Sus scrofa DIAPH2 (Diaphanous related formin 2) [A0A5G2QFW7]

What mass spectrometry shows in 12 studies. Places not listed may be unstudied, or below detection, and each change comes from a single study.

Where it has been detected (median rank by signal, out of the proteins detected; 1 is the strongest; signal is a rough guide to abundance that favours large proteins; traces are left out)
artery: no. 1400 of 2100 (1 study)
pancreas: no. 2600 of 6900 (1 study)
lung: no. 2200 of 4600 (1 study)
lung: no. 2600 of 6100 (1 study)
pancreatic ductal organoids: no. 3000 of 8300 (1 study)
jejunum: no. 2000 of 3500 (1 study)
lung lower lobe: no. 2100 of 3200 (1 study)
endometrium: no. 2600 of 5100 (1 study)
anterior pituitary cells: no. 2900 of 6400 (1 study)
caudate nucleus: no. 2900 of 5100 (1 study)
cerebral cortex: no. 2800 of 4600 (1 study)
left ventricle: no. 3000 of 5000 (1 study)
liver: no. 3400 of 5600 (1 study)
right ventricle: no. 3300 of 5000 (1 study)
left atrium: no. 3400 of 5200 (1 study)